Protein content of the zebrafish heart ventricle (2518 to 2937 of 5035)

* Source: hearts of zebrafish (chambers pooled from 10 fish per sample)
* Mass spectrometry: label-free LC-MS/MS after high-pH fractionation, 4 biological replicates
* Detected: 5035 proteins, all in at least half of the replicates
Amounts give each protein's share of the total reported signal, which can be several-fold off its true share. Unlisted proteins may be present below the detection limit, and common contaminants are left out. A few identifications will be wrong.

2518. tmem256 – transmembrane protein 256	9 ppm
2519. ddx61	8.9 ppm
2520. pbdc1 – polysaccharide biosynthesis domain containing 1	8.9 ppm
2521. EIF2A – eukaryotic translation initiation factor 2A	8.9 ppm
2522. cacna1c – calcium channel, voltage-dependent, L type, alpha 1C subunit	8.9 ppm
2523. eif4e3 – Eukaryotic translation initiation factor 4E type 3	8.9 ppm
2524. arpc5b – actin related protein 2/3 complex, subunit 5B	8.9 ppm
2525. mink1 – misshapen-like kinase 1	8.9 ppm
2526. gmpr2 – guanosine monophosphate reductase 2	8.9 ppm
2527. tnni1c – troponin I, skeletal, slow c	8.9 ppm
2528. LOC557028 – insulin-like growth factor 2 mRNA binding protein 2b	8.9 ppm
2529. fis1 – fission 1 (mitochondrial outer membrane) homolog (S. cerevisiae)	8.9 ppm
2530. si:ch211-212k18.7 – CD68 molecule	8.9 ppm, seen in 3 of 4
2531. tppp3 – tubulin polymerization-promoting protein family member 3	8.9 ppm
2532. brk1 – BRICK1, SCAR/WAVE actin-nucleating complex subunit	8.9 ppm
2533. ndrg3a – N-myc downstream regulated family member 3a	8.9 ppm, seen in 3 of 4
2534. slc25a18 – solute carrier family 25 (mitochondrial carrier), member 18	8.8 ppm
2535. tmem223 – Transmembrane protein 223	8.8 ppm, seen in 3 of 4
2536. ppm1f – protein phosphatase 1F (PP2C domain containing)	8.8 ppm
2537. ube2d3 – ubiquitin-conjugating enzyme E2D 3	8.8 ppm
2538. abhd16a – abhydrolase domain containing 16A	8.8 ppm
2539. apobec2b – apolipoprotein B mRNA editing enzyme, catalytic polypeptide-like 2	8.8 ppm
2540. pcbp4 – poly(rC) binding protein 4	8.8 ppm
2541. cdk16 – cyclin-dependent kinase 16	8.8 ppm
2542. tbcd – tubulin-specific chaperone d	8.8 ppm
2543. prss16 – protease, serine, 16 (thymus)	8.7 ppm
2544. BX511034.2 – Uncharacterized protein	8.7 ppm
2545. rab23 – RAB23, member RAS oncogene family	8.7 ppm
2546. isca1 – Iron-sulfur cluster assembly 1 homolog, mitochondrial	8.7 ppm
2547. rilp – Rab interacting lysosomal protein	8.7 ppm, seen in 3 of 4
2548. creb1a – cAMP responsive element binding protein 1a	8.7 ppm
2549. fam129ab – family with sequence similarity 129, member Ab	8.7 ppm
2550. pdlim5a – PDZ and LIM domain 5a	8.7 ppm
2551. vps25 – vacuolar protein sorting 25 (yeast)	8.7 ppm
2552. INPP1 – Uncharacterized protein	8.7 ppm
2553. prkar1ab – protein kinase, cAMP-dependent, regulatory, type I, alpha (tissue specific extinguisher 1) b	8.7 ppm
2554. ror2 – receptor tyrosine kinase-like orphan receptor 2	8.7 ppm
2555. pfdn4 – prefoldin subunit 4	8.7 ppm
2556. prrc2c – proline-rich coiled-coil 2C	8.7 ppm
2557. evpla – envoplakin a	8.6 ppm
2558. man2c1 – mannosidase, alpha, class 2C, member 1	8.6 ppm
2559. coa3b – cytochrome c oxidase assembly factor 3	8.6 ppm
2560. usp4 – ubiquitin specific protease 4 (proto-oncogene)	8.6 ppm
2561. hcfc1a – host cell factor C1a	8.6 ppm
2562. pex19 – peroxisomal biogenesis factor 19	8.6 ppm
2563. syne3 – spectrin repeat containing, nuclear envelope family member 3	8.6 ppm
2564. eif4g2b – eukaryotic translation initiation factor 4, gamma 2b	8.6 ppm
2565. mrpl21 – mitochondrial ribosomal protein L21	8.6 ppm
2566. tbc1d5 – TBC1 domain family, member 5	8.6 ppm, seen in 3 of 4
2567. mmab – methylmalonic aciduria (cobalamin deficiency) cblB type	8.6 ppm
2568. pdk2a – pyruvate dehydrogenase kinase, isozyme 2	8.5 ppm
2569. LOC321521 – Uncharacterized protein	8.5 ppm
2570. si:ch211-175m2.5 – uncharacterized LOC568697 (LOC568697), mRNA	8.5 ppm
2571. mrps27 – mitochondrial ribosomal protein S27	8.5 ppm
2572. chchd7 – coiled-coil-helix-coiled-coil-helix domain containing 7	8.5 ppm
2573. sept4b	8.5 ppm
2574. cutc – cutC copper transporter homolog (E. coli)	8.5 ppm
2575. ndufaf7 – Protein arginine methyltransferase NDUFAF7, mitochondrial	8.5 ppm
2576. cmbl – carboxymethylenebutenolidase-like (Pseudomonas)	8.5 ppm
2577. hmgn3 – high mobility group nucleosomal binding domain 3	8.4 ppm
2578. palm1a – paralemmin 1a	8.4 ppm
2579. ca5 – carbonic anhydrase V	8.4 ppm
2580. nudt21 – Cleavage and polyadenylation specificity factor subunit 5	8.4 ppm
2581. si:ch211-133n4.9 – endonuclease domain containing 1	8.4 ppm
2582. dnajc7 – DnaJ (Hsp40) homolog, subfamily C, member 7	8.4 ppm
2583. phykpl – 5-phosphohydroxy-L-lysine phospho-lyase	8.4 ppm
2584. ptk7a – protein tyrosine kinase 7a	8.4 ppm
2585. prdx1 – peroxiredoxin 1	8.3 ppm
2586. si:dkey-16l2.16 – Uncharacterized protein	8.3 ppm
2587. cacna2d2 – calcium channel, voltage-dependent, alpha 2/delta subunit 2	8.3 ppm
2588. thnsl2 – threonine synthase-like 2 (S. cerevisiae)	8.3 ppm
2589. ifi35 – interferon-induced protein 35	8.3 ppm
2590. rab27a – RAB27A, member RAS oncogene family	8.3 ppm
2591. eif1axb – eukaryotic translation initiation factor 1A, X-linked, b	8.3 ppm
2592. mrpl23 – Large ribosomal subunit protein uL23m	8.3 ppm
2593. gnb5b – Guanine nucleotide-binding protein subunit beta-5b	8.3 ppm
2594. jcada	8.3 ppm
2595. mrps17 – mitochondrial ribosomal protein S17	8.3 ppm
2596. uap1 – UDP-N-acteylglucosamine pyrophosphorylase 1	8.3 ppm
2597. nckap1 – Nck-associated protein 1	8.3 ppm
2598. scn3b – sodium channel, voltage-gated, type III, beta	8.3 ppm
2599. wdr61 – WD repeat domain 61	8.3 ppm
2600. gnmt – glycine N-methyltransferase	8.3 ppm
2601. mrps5 – mitochondrial ribosomal protein S5	8.3 ppm
2602. mrpl57 – mitochondrial ribosomal protein 63	8.3 ppm, seen in 3 of 4
2603. tab1 – TGF-beta activated kinase 1/MAP3K7 binding protein 1	8.2 ppm
2604. dnajc2 – DnaJ homolog subfamily C member 2	8.2 ppm
2605. pon3.2	8.2 ppm
2606. nucks1a – nuclear casein kinase and cyclin-dependent kinase substrate 1a	8.2 ppm
2607. mrps35 – mitochondrial ribosomal protein S35	8.2 ppm
2608. gss – glutathione synthetase	8.2 ppm
2609. MFAP4 – microfibrillar-associated protein 4	8.2 ppm
2610. psma6l – proteasome (prosome, macropain) subunit, alpha type, 6, like	8.2 ppm
2611. dmgdh – dimethylglycine dehydrogenase	8.2 ppm
2612. map1sa – microtubule-associated protein 1S	8.2 ppm
2613. galk2 – galactokinase 2	8.2 ppm, seen in 3 of 4
2614. wdr26 – WD repeat-containing protein 26	8.2 ppm
2615. pvalb7 – Parvalbumin-7	8.2 ppm
2616. hspa14 – Heat shock 70 kDa protein 14	8.1 ppm
2617. ptrhd1 – peptidyl-tRNA hydrolase domain containing 1	8.1 ppm
2618. ENSDARG00000086213 – echinoderm microtubule associated protein like 4	8.1 ppm
2619. mrps25 – mitochondrial ribosomal protein S25	8.1 ppm
2620. efr3ba – EFR3 homolog Ba (S. cerevisiae)	8.1 ppm
2621. plcd1a – phospholipase C, delta 1a	8.1 ppm
2622. gstz1 – glutathione S-transferase zeta 1	8.1 ppm
2623. jam3b – junctional adhesion molecule 3b	8.1 ppm
2624. cyb5b – cytochrome b5 type B	8.1 ppm
2625. rbks – ribokinase	8.1 ppm
2626. SPAG9 – Uncharacterized protein	8.1 ppm
2627. chmp7 – CHMP family, member 7	8 ppm
2628. pi4k2a – Phosphatidylinositol 4-kinase type 2-alpha	8 ppm
2629. trpt1 – tRNA 2'-phosphotransferase 1	8 ppm
2630. psmd9 – proteasome (prosome, macropain) 26S subunit, non-ATPase, 9	8 ppm
2631. psmd10 – proteasome (prosome, macropain) 26S subunit, non-ATPase, 10	8 ppm
2632. npm1a – nucleophosmin 1a	8 ppm
2633. srsf7a – serine/arginine-rich splicing factor 7a	8 ppm
2634. btf3l4 – Transcription factor BTF3 homolog 4	8 ppm
2635. metap1 – methionyl aminopeptidase 1	8 ppm
2636. ERAS	8 ppm
2637. ppm1g – protein phosphatase 1G (formerly 2C), magnesium-dependent, gamma isoform	8 ppm
2638. dpy30 – dpy-30 homolog (C. elegans)	8 ppm
2639. si:ch211-285f17.1	7.9 ppm
2640. mrpl4 – Large ribosomal subunit protein uL4m	7.9 ppm
2641. ralab – v-ral simian leukemia viral oncogene homolog Ab (ras related)	7.9 ppm
2642. cstf1 – cleavage stimulation factor, 3 pre-RNA, subunit 1	7.9 ppm
2643. specc1 – sperm antigen with calponin homology and coiled-coil domains 1	7.9 ppm
2644. pnpo – pyridoxine 5-phosphate oxidase	7.9 ppm
2645. hexdc – hexosaminidase (glycosyl hydrolase family 20, catalytic domain) containing	7.9 ppm
2646. tcn2 – transcobalamin II, like	7.9 ppm
2647. map2k2a – mitogen-activated protein kinase kinase 2a	7.9 ppm
2648. COX20 – COX20 cytochrome C oxidase assembly factor	7.9 ppm, seen in 3 of 4
2649. hspb8 – heat shock protein, alpha-crystallin-related, b8	7.9 ppm
2650. RAP1GDS1 – RAP1, GTP-GDP dissociation stimulator 1	7.8 ppm
2651. RALB – Uncharacterized protein	7.8 ppm
2652. sf3b2 – splicing factor 3b, subunit 2	7.8 ppm
2653. lsm7 – LSM7 homolog, U6 small nuclear RNA associated (S. cerevisiae)	7.8 ppm
2654. ankfy1 – ankyrin repeat and FYVE domain containing 1	7.8 ppm
2655. aqr – aquarius homolog (mouse)	7.8 ppm
2656. tp53rk – TP53 regulating kinase	7.8 ppm
2657. FO704622.1 – Uncharacterized protein	7.8 ppm
2658. zc3h15 – zinc finger CCCH-type containing 15	7.8 ppm
2659. PYURF – PIGY upstream reading frame	7.8 ppm
2660. eif4ebp3l – Eukaryotic translation initiation factor 4E-binding protein 3-like	7.8 ppm
2661. acot18 – si:dkey-183c16.7	7.8 ppm
2662. CHDH – choline dehydrogenase	7.8 ppm
2663. ptbp1a – polypyrimidine tract binding protein 1a	7.8 ppm
2664. si:dkey-4e7.3 – si:dkey-4e7.3	7.8 ppm
2665. serpinb14	7.8 ppm
2666. ENSDARG00000091166 – microfibrillar-associated protein 4	7.8 ppm
2667. adar – adenosine deaminase, RNA-specific	7.8 ppm
2668. dcaf8 – DDB1 and CUL4 associated factor 8	7.7 ppm
2669. sult1st6 – sulfotransferase family 1, cytosolic sulfotransferase 6	7.7 ppm
2670. phactr4a – phosphatase and actin regulator 4a	7.7 ppm
2671. llgl2 – LLGL scribble cell polarity complex component 2	7.7 ppm
2672. neurl2 – neuralized E3 ubiquitin protein ligase 2	7.7 ppm
2673. rbfox1l/rbfox1 – RNA binding protein fox-1 homolog 1-like	7.7 ppm
2674. dpm1 – dolichyl-phosphate mannosyltransferase polypeptide 1, catalytic subunit	7.7 ppm
2675. si:dkey-32n7.4 – integrin, alpha X (complement component 3 receptor 4 subunit)	7.7 ppm
2676. rap2c – RAP2C, member of RAS oncogene family	7.7 ppm
2677. ralgapa1 – Ral GTPase activating protein, alpha subunit 1 (catalytic)	7.7 ppm
2678. nfic – nuclear factor I/C	7.7 ppm
2679. cstf3 – cleavage stimulation factor, 3 pre-RNA, subunit 3	7.6 ppm
2680. mrpl24 – Large ribosomal subunit protein uL24m	7.6 ppm
2681. dhrs13a.1 – dehydrogenase/reductase (SDR family) member 13a, tandem duplicate 1	7.6 ppm
2682. pnn – pinin, desmosome associated protein	7.6 ppm
2683. tial1 – TIA1 cytotoxic granule-associated RNA binding protein-like 1	7.6 ppm
2684. HOOK3 – hook microtubule-tethering protein 3	7.6 ppm
2685. arih1 – E3 ubiquitin-protein ligase arih1	7.6 ppm
2686. gclc – glutamate-cysteine ligase, catalytic subunit	7.6 ppm
2687. nbeaa – neurobeachin a	7.6 ppm
2688. rps29 – ribosomal protein S29	7.6 ppm, seen in 3 of 4
2689. napga – N-ethylmaleimide-sensitive factor attachment protein, gamma, like	7.6 ppm
2690. kcnq1 – potassium voltage-gated channel, KQT-like subfamily, member 1	7.5 ppm
2691. scn4ba – sodium channel, voltage-gated, type IV, beta a	7.5 ppm
2692. cox19 – cytochrome c oxidase assembly homolog 19 (S. cerevisiae)	7.5 ppm
2693. qrsl1 – Glutamyl-tRNA(Gln) amidotransferase subunit A, mitochondrial	7.5 ppm
2694. rhogb – ras homolog gene family, member Gb	7.5 ppm
2695. drg1 – developmentally regulated GTP binding protein 1	7.5 ppm
2696. mrps18c – mitochondrial ribosomal protein S18C	7.5 ppm
2697. plpp3 – phosphatidic acid phosphatase type 2B	7.5 ppm
2698. amt – aminomethyltransferase	7.5 ppm
2699. arf2b – ADP-ribosylation factor 1 like	7.5 ppm
2700. plekho2 – pleckstrin homology domain containing, family O member 2	7.4 ppm, seen in 3 of 4
2701. STBD1 – starch binding domain 1	7.4 ppm
2702. PARG – Uncharacterized protein	7.4 ppm
2703. CABZ01061495.1 – Uncharacterized protein	7.4 ppm
2704. ENSDARG00000090718 – Uncharacterized protein	7.4 ppm
2705. pym1 – within bgcn homolog (Drosophila)	7.4 ppm
2706. scfd1 – suppressor of ypt1	7.4 ppm
2707. pitpnaa – phosphatidylinositol transfer protein, alpha a	7.4 ppm
2708. LOC572344 – nuclear mitotic apparatus protein 1	7.4 ppm, seen in 2 of 4
2709. sec13 – SEC13 homolog (S. cerevisiae)	7.4 ppm
2710. rab35b – RAB35, member RAS oncogene family b	7.4 ppm
2711. OCIAD1 – Uncharacterized protein	7.4 ppm
2712. myl1 – Myosin, light chain 1, alkali; skeletal, fast	7.4 ppm, seen in 3 of 4
2713. CABZ01088149.1 – Uncharacterized protein	7.4 ppm
2714. ppp1cc – protein phosphatase 1, catalytic subunit, gamma isoform	7.4 ppm
2715. tmx4 – thioredoxin-related transmembrane protein 4	7.3 ppm
2716. ENSDARG00000091689 – Uncharacterized protein	7.3 ppm
2717. prg4b – proteoglycan 4b	7.3 ppm
2718. atp6v1d – ATPase, H+ transporting, V1 subunit D	7.3 ppm
2719. trpv4 – transient receptor potential cation channel, subfamily V, member 4	7.3 ppm
2720. zgc:63587	7.3 ppm
2721. kank3 – KN motif and ankyrin repeat domains 3	7.3 ppm
2722. strn4 – striatin, calmodulin binding protein 4	7.3 ppm, seen in 3 of 4
2723. tnpo2 – transportin 2 (importin 3, karyopherin beta 2b)	7.3 ppm
2724. qkia – QKI, KH domain containing, RNA binding a	7.3 ppm
2725. phpt1 – phosphohistidine phosphatase 1	7.3 ppm
2726. POLDIP3 – polymerase (DNA-directed), delta interacting protein 3	7.3 ppm
2727. gmppaa – GDP-mannose pyrophosphorylase Aa	7.2 ppm
2728. dera – 2-deoxyribose-5-phosphate aldolase homolog (C. elegans)	7.2 ppm
2729. fam65a – family with sequence similarity 65, member A	7.2 ppm
2730. poglut1 – protein O-glucosyltransferase 1	7.2 ppm
2731. ugdh – UDP-glucose dehydrogenase	7.2 ppm
2732. pgls – 6-phosphogluconolactonase	7.2 ppm, seen in 3 of 4
2733. tuft1a – tuftelin 1a	7.2 ppm
2734. srsf6a – serine/arginine-rich splicing factor 6a	7.2 ppm
2735. ppp1r14c – protein phosphatase 1, regulatory (inhibitor) subunit 14C	7.1 ppm
2736. sephs1 – Selenide, water dikinase 1	7.1 ppm
2737. emilin2a – elastin microfibril interfacer 2a	7.1 ppm
2738. zgc:91860	7.1 ppm
2739. RAB21 – RAB21, member RAS oncogene family	7.1 ppm
2740. gusb – glucuronidase, beta	7.1 ppm
2741. psma6a – proteasome (prosome, macropain) subunit, alpha type, 6a	7.1 ppm
2742. pus7 – pseudouridylate synthase 7 homolog (S. cerevisiae)	7.1 ppm
2743. hdhd3 – Haloacid dehalogenase-like hydrolase domain-containing protein 3	7.1 ppm
2744. si:ch211-214b16.4	7.1 ppm
2745. npm1b – nucleophosmin/nucleoplasmin, 1b	7.1 ppm
2746. CTAG2 – Uncharacterized protein	7.1 ppm, seen in 3 of 4
2747. prkab1b – protein kinase, AMP-activated, beta 1 non-catalytic subunit, b	7.1 ppm
2748. golgb1 – golgi autoantigen, golgin subfamily b, macrogolgin (with transmembrane signal), 1	7 ppm
2749. sdhaf4 – chromosome 6 open reading frame 57	7 ppm
2750. pdcd6 – programmed cell death 6	7 ppm
2751. acot22 – si:dkey-288i20.1	7 ppm, seen in 3 of 4
2752. nt5e – 5-nucleotidase, ecto (CD73)	7 ppm
2753. hapln1a – hyaluronan and proteoglycan link protein 1a	7 ppm
2754. gna13a – guanine nucleotide binding protein (G protein), alpha 13a	7 ppm, seen in 3 of 4
2755. pdia5 – protein disulfide isomerase family A, member 5	7 ppm
2756. FO904873.1 – ClpB caseinolytic peptidase B homolog (E. coli)	7 ppm
2757. gng5 – guanine nucleotide binding protein (G protein), gamma 5	6.9 ppm
2758. rpl5a – ribosomal protein L5a	6.9 ppm
2759. daam1a – dishevelled associated activator of morphogenesis 1a	6.9 ppm
2760. ecsit – ECSIT homolog (Drosophila)	6.9 ppm
2761. cyp2p6 – cytochrome P450, family 2, subfamily P, polypeptide 6	6.9 ppm
2762. dap1b – death associated protein 1b	6.9 ppm
2763. msrb3 – methionine sulfoxide reductase B3	6.9 ppm
2764. parp4 – poly (ADP-ribose) polymerase family, member 4	6.9 ppm
2765. nolc1 – nucleolar and coiled-body phosphoprotein 1	6.9 ppm
2766. dnaja3b – DnaJ (Hsp40) homolog, subfamily A, member 3B	6.9 ppm
2767. cwc15 – CWC15 spliceosome-associated protein	6.9 ppm
2768. irf2bp2b – interferon regulatory factor 2 binding protein 2b	6.9 ppm
2769. hnrnph3 – heterogeneous nuclear ribonucleoprotein H3 (2H9)	6.9 ppm
2770. gnb2 – guanine nucleotide binding protein (G protein), beta polypeptide 2	6.9 ppm, seen in 3 of 4
2771. arpc5la – actin related protein 2/3 complex, subunit 5-like, a	6.9 ppm
2772. ubac1 – UBA domain containing 1	6.8 ppm
2773. fam114a1 – family with sequence similarity 114, member A1	6.8 ppm
2774. rad21a – Double-strand-break repair protein rad21 homolog A	6.8 ppm
2775. tssc4 – tumor suppressing subtransferable candidate 4	6.8 ppm
2776. mgst1.2 – microsomal glutathione S-transferase 1.2	6.8 ppm
2777. zfr – zinc finger RNA binding protein	6.8 ppm
2778. NUP153 – nucleoporin 153	6.8 ppm
2779. rgs6 – regulator of G-protein signalling 6	6.8 ppm
2780. mrpl44 – mitochondrial ribosomal protein L44	6.8 ppm
2781. adcy6b – adenylate cyclase 6b	6.8 ppm
2782. arl1 – ADP-ribosylation factor-like 1	6.8 ppm, seen in 3 of 4
2783. carkd – carbohydrate kinase domain containing	6.8 ppm
2784. tmem126a – transmembrane protein 126A	6.8 ppm
2785. myl12.1 – myosin, light chain 12, genome duplicate 1	6.8 ppm, seen in 3 of 4
2786. fkbp9 – FK506 binding protein 9	6.8 ppm
2787. zgc:172194 – Rho GTPase activating protein 17b	6.7 ppm
2788. zgc:112242	6.7 ppm
2789. gmds – GDP-mannose 4,6-dehydratase	6.7 ppm
2790. trappc6b – Trafficking protein particle complex subunit 6b	6.7 ppm
2791. eps15l1a – epidermal growth factor receptor pathway substrate 15-like 1a	6.7 ppm
2792. si:ch211-194p6.12 – Uncharacterized protein	6.7 ppm, seen in 3 of 4
2793. ddx42 – DEAD (Asp-Glu-Ala-Asp) box polypeptide 42	6.7 ppm
2794. anxa13l – annexin A13, like	6.7 ppm
2795. sps2 – selenophosphate synthetase 2	6.7 ppm
2796. c8g – complement component 8, gamma polypeptide	6.7 ppm
2797. igf2bp3 – Insulin-like growth factor 2 mRNA-binding protein 3	6.7 ppm
2798. si:ch211-206k20.5 – chromosome 6 open reading frame 203	6.7 ppm
2799. tns2a – tensin like C1 domain containing phosphatase a	6.7 ppm
2800. si:ch73-147f11.1 – chromosome X open reading frame 36	6.7 ppm
2801. trappc3 – trafficking protein particle complex 3	6.7 ppm
2802. rab3gap1 – RAB3 GTPase activating protein subunit 1	6.7 ppm
2803. si:ch211-288g17.3	6.7 ppm
2804. crlf3 – cytokine receptor-like factor 3	6.7 ppm
2805. zgc:153916 – protein kinase N2	6.7 ppm
2806. rab3ab – RAB3A, member RAS oncogene family, b	6.7 ppm
2807. CABZ01072096.1 – CAP-GLY domain containing linker protein 1	6.7 ppm
2808. si:dkeyp-9d4.2 – si:dkeyp-9d4.2	6.7 ppm
2809. basp1 – Brain acid soluble protein 1 homolog	6.6 ppm
2810. nudcd3 – NudC domain containing 3	6.6 ppm
2811. ap3m2 – adaptor-related protein complex 3, mu 2 subunit	6.6 ppm
2812. dhdhl – dihydrodiol dehydrogenase (dimeric), like	6.6 ppm
2813. cdk5 – cyclin-dependent protein kinase 5	6.6 ppm
2814. tuba8l3 – tubulin, alpha 8 like 3	6.6 ppm
2815. ddx39b – DEAD (Asp-Glu-Ala-Asp) box polypeptide 39B	6.6 ppm
2816. tpp1 – tripeptidyl peptidase I	6.6 ppm
2817. ddhd2 – DDHD domain containing 2	6.6 ppm
2818. epn2 – epsin 2	6.6 ppm
2819. ccdc9 – coiled-coil domain containing 9	6.6 ppm
2820. akt3b – RAC-gamma serine/threonine-protein kinase	6.6 ppm
2821. slc44a2 – solute carrier family 44, member 2	6.6 ppm
2822. ubap2a – ubiquitin associated protein 2	6.5 ppm
2823. gsk3b – glycogen synthase kinase 3 beta	6.5 ppm, seen in 3 of 4
2824. smarce1 – SWI/SNF related, matrix associated, actin dependent regulator of chromatin, subfamily e, member 1	6.5 ppm
2825. ugt5g1 – UDP glucuronosyltransferase 5 family, polypeptide G1	6.5 ppm
2826. hdac10 – Polyamine deacetylase HDAC10	6.5 ppm, seen in 3 of 4
2827. pisd – phosphatidylserine decarboxylase	6.5 ppm
2828. ptbp2b – polypyrimidine tract binding protein 2b	6.5 ppm
2829. si:dkey-250d21.1	6.5 ppm
2830. ppp2r5d – protein phosphatase 2, regulatory subunit B, delta	6.5 ppm
2831. cgnl1 – cingulin-like 1	6.4 ppm
2832. srp14 – signal recognition particle 14	6.4 ppm
2833. atp1b3b – ATPase, Na+/K+ transporting, beta 3b polypeptide	6.4 ppm, seen in 3 of 4
2834. mob1a – MOB kinase activator 1A	6.4 ppm
2835. acat2 – acetyl-CoA acetyltransferase 2	6.4 ppm
2836. scamp2 – secretory carrier membrane protein 2	6.4 ppm
2837. pnpla7a – patatin-like phospholipase domain containing 7a	6.4 ppm
2838. cdc5l – CDC5 cell division cycle 5-like (S. pombe)	6.4 ppm
2839. tbl1xr1b – transducin (beta)-like 1 X-linked receptor 1b	6.4 ppm
2840. psme4b – proteasome (prosome, macropain) activator subunit 4b	6.4 ppm
2841. mlip – Uncharacterized protein	6.4 ppm
2842. mrpl10 – Large ribosomal subunit protein uL10m	6.4 ppm
2843. ppp2r5a – protein phosphatase 2, regulatory subunit B, alpha isoform	6.4 ppm, seen in 3 of 4
2844. trim55b – tripartite motif-containing 55b	6.4 ppm
2845. rpia – ribose 5-phosphate isomerase A (ribose 5-phosphate epimerase)	6.4 ppm
2846. pudp – haloacid dehalogenase-like hydrolase domain containing 1	6.4 ppm
2847. abhd10a – abhydrolase domain containing 10a	6.4 ppm
2848. exoc5 – exocyst complex component 5	6.4 ppm
2849. usp2a – ubiquitin specific peptidase 2a	6.3 ppm
2850. nek7 – NIMA (never in mitosis gene a)-related kinase 7	6.3 ppm
2851. si:ch211-71m22.1	6.3 ppm, seen in 3 of 4
2852. proca – protein C (inactivator of coagulation factors Va and VIIIa), a	6.3 ppm
2853. ATG7 – autophagy related 7	6.3 ppm
2854. ggcta – gamma-glutamyl cyclotransferase a	6.3 ppm
2855. tdrkh – tudor and KH domain containing	6.3 ppm
2856. itih3a	6.3 ppm
2857. bc2 – putative breast adenocarcinoma marker	6.3 ppm
2858. clpxa – ClpX caseinolytic peptidase X homolog a	6.3 ppm
2859. ENSDARG00000089095 – mitochondrial ribosomal protein S12	6.3 ppm
2860. fam185a – family with sequence similarity 185, member A	6.3 ppm
2861. dcun1d2a – DCN1, defective in cullin neddylation 1, domain containing 2a	6.3 ppm, seen in 3 of 4
2862. mrps6 – mitochondrial ribosomal protein S6	6.3 ppm
2863. cyp7b1 – cytochrome P450, family 7, subfamily C, polypeptide 1	6.3 ppm
2864. mxf – myxovirus (influenza virus) resistance F	6.3 ppm
2865. arcn1a – archain 1a	6.2 ppm
2866. rab3gap2 – RAB3 GTPase activating protein subunit 2 (non-catalytic)	6.2 ppm
2867. LOC561109 – HECT domain containing E3 ubiquitin protein ligase 4	6.2 ppm, seen in 3 of 4
2868. hsd11b2 – 11-beta-hydroxysteroid dehydrogenase type 2	6.2 ppm
2869. gtf2f2a – general transcription factor IIF, polypeptide 2a	6.2 ppm
2870. lman2 – lectin, mannose-binding 2	6.2 ppm
2871. larp1b – La ribonucleoprotein domain family, member 1B	6.2 ppm
2872. zgc:110112 – alveolar soft part sarcoma chromosome region, candidate 1	6.2 ppm
2873. eif5b – eukaryotic translation initiation factor 5B	6.2 ppm
2874. flot2b – flotillin 2b	6.2 ppm
2875. naa35 – N(alpha)-acetyltransferase 35, NatC auxiliary subunit	6.2 ppm, seen in 3 of 4
2876. ap3d1 – adaptor-related protein complex 3, delta 1 subunit	6.2 ppm
2877. hebp2 – heme binding protein 2	6.2 ppm
2878. vrk3 – vaccinia related kinase 3	6.2 ppm
2879. AAMDC – adipogenesis associated, Mth938 domain containing	6.2 ppm
2880. si:ch211-215a10.4 – chromosome 6 open reading frame 136	6.2 ppm
2881. mbnl2 – muscleblind-like 2 (Drosophila)	6.2 ppm
2882. mtif2 – mitochondrial translational initiation factor 2	6.1 ppm
2883. mrpl39 – mitochondrial ribosomal protein L39	6.1 ppm
2884. mob4 – MOB family member 4, phocein	6.1 ppm
2885. acox3 – acyl-Coenzyme A oxidase 3, pristanoyl	6.1 ppm
2886. kif13ba – kinesin family member 13Ba	6.1 ppm
2887. si:ch73-12o23.1 – Uncharacterized protein	6.1 ppm
2888. pvalb1 – parvalbumin 1	6.1 ppm
2889. FP102016.1 – Uncharacterized protein	6.1 ppm
2890. wasf2 – WAS protein family, member 2	6.1 ppm
2891. nup133 – Nuclear pore complex protein Nup133	6.1 ppm
2892. tes – testis derived transcript (3 LIM domains)	6.1 ppm
2893. gdi1 – GDP dissociation inhibitor 1	6.1 ppm
2894. helz – helicase with zinc finger	6.1 ppm, seen in 3 of 4
2895. chordc1b – cysteine and histidine-rich domain (CHORD) containing 1b	6.1 ppm
2896. smek1 – Serine/threonine-protein phosphatase 4 regulatory subunit 3	6.1 ppm, seen in 3 of 4
2897. rtn1b – reticulon 1b	6.1 ppm
2898. mcat – malonyl CoA:ACP acyltransferase (mitochondrial)	6.1 ppm
2899. DDX17 – DEAD (Asp-Glu-Ala-Asp) box helicase 17	6 ppm
2900. dis3 – DIS3 mitotic control homolog (S. cerevisiae)	6 ppm
2901. timm23a – translocase of inner mitochondrial membrane 23 homolog (yeast)	6 ppm
2902. ipo4 – importin 4	6 ppm
2903. lrrc40 – leucine rich repeat containing 40	6 ppm
2904. gatb – Glutamyl-tRNA(Gln) amidotransferase subunit B, mitochondrial	6 ppm
2905. zgc:112962	6 ppm
2906. arfip1 – ADP-ribosylation factor interacting protein 1 (arfaptin 1)	6 ppm
2907. bnip3lb – BCL2/adenovirus E1B interacting protein 3-like b	6 ppm
2908. mrpl47 – mitochondrial ribosomal protein L47	6 ppm
2909. si:ch73-15n24.1	6 ppm
2910. hsdl1 – Inactive hydroxysteroid dehydrogenase-like protein 1	6 ppm
2911. phf5a – PHD finger protein 5A	6 ppm
2912. dhrs11b – dehydrogenase/reductase (SDR family) member 11b	6 ppm
2913. tmsb2	6 ppm
2914. snu13a – NHP2 non-histone chromosome protein 2-like 1a (S. cerevisiae)	5.9 ppm, seen in 3 of 4
2915. serpinf2a – serine (or cysteine) peptidase inhibitor, clade F, member 2a	5.9 ppm
2916. parp1 – Poly [ADP-ribose] polymerase 1	5.9 ppm
2917. hprt1l – hypoxanthine phosphoribosyltransferase 1, like	5.9 ppm
2918. mrps18b – mitochondrial ribosomal protein S18B	5.9 ppm
2919. ttc7b – tetratricopeptide repeat domain 7B	5.9 ppm, seen in 3 of 4
2920. psmb8a – proteasome (prosome, macropain) subunit, beta type, 8	5.9 ppm
2921. lrp1ab – low density lipoprotein receptor-related protein 1b	5.9 ppm
2922. nid2a – nidogen 2a (osteonidogen)	5.9 ppm
2923. nup62l – nucleoporin 62 like	5.9 ppm, seen in 3 of 4
2924. ppp1cab – protein phosphatase 1, catalytic subunit, alpha isoform b	5.9 ppm
2925. xpo1a – exportin 1 (CRM1 homolog, yeast) a	5.8 ppm
2926. vsnl1a – visinin-like 1a	5.8 ppm
2927. soul4 – heme-binding protein soul4	5.8 ppm
2928. lsm3 – Uncharacterized protein	5.8 ppm
2929. anxa1b – annexin A1b	5.8 ppm
2930. emc7 – ER membrane protein complex subunit 7	5.8 ppm
2931. tsc22d1 – TSC22 domain family, member 1	5.8 ppm, seen in 3 of 4
2932. nubp1 – nucleotide binding protein 1 (MinD homolog, E. coli)	5.8 ppm
2933. zgc:136864 – UPF0390 protein zgc136864	5.8 ppm
2934. lipe – lipase, hormone-sensitive b	5.8 ppm
2935. atp1b2a – ATPase, Na+/K+ transporting, beta 2a polypeptide	5.8 ppm
2936. fabp7a – fatty acid binding protein 7, brain, a	5.8 ppm, seen in 3 of 4
2937. ensab – endosulfine alpha b	5.8 ppm